== IFT74 Intraflagellar transport protein 74, Chlamydomonas reinhardtii ==

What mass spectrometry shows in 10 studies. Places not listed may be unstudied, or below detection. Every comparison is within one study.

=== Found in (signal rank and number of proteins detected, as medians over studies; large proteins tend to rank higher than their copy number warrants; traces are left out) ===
  cultured cells  #1500 of 3500 (8 studies, middle half 1100 to 1700)

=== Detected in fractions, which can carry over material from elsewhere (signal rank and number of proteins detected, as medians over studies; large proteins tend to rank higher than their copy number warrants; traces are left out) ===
  flagella, membrane and matrix  #26 of 560 (1 study)
  cilia  #210 of 940 (1 study)

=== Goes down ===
  high light for 24 h vs normal light — Chlamydomonas reinhardtii cells grown photoautotrophically in TP medium (strains CC-124, CC-125 and CC-4375 IFT46::YFP) — 2.1x (n=12)

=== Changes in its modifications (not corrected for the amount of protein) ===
  T90 phosphorylation (Q6RCE1): PetD ΔN vs wild type — Chlamydomonas reinhardtii cells — 2.3x lower (n=4)